secDF Protein translocase subunit SecDF, Bacillus subtilis

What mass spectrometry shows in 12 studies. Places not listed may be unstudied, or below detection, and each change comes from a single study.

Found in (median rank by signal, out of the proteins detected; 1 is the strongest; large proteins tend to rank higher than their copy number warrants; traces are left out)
- pellicle biofilm | rank 470 of 2500 (1 study)
- cultured cells | rank 520 of 1700 (8 studies, middle half 400 to 540)
- spores | rank 520 of 1500 (2 studies, 500 to 550)
- spores and germinating cells | rank 1000 of 1500 (1 study)

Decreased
- Bacillus subtilis PY79 cells with stop codons in rsbRA and rsbS and deletion of other stressosome components | 3% ethanol (60 min) vs untreated, in rsbRA/rsbS stop-codon strain | 1.8× (n=3)